**Oryza sativa Os06g0221200 – Annexin**

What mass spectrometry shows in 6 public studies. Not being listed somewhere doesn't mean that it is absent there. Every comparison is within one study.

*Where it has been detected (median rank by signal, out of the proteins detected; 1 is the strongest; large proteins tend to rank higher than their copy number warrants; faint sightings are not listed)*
- seed	#360 of 6000 (1 study)
- leaf	#640 of 7500 (3 studies, 580 to 1600)
- shoot (Oryza sativa with Rhizoctonia solani)	#730 of 4300 (1 study)
- shoot	#740 of 4300 (1 study)
- cultured cells	#760 of 1900 (1 study)
- seedling	#2100 of 4200 (1 study)

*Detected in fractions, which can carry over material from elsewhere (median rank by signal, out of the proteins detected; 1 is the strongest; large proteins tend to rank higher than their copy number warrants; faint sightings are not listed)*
- shoot, extracellular vesicles	#320 of 3900 (1 study)
- shoot, extracellular vesicles (Oryza sativa with Rhizoctonia solani)	#290 of 3300 (1 study)

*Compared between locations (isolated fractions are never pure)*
- Oryza sativa | seed vs leaf | 2.2× higher (n=3)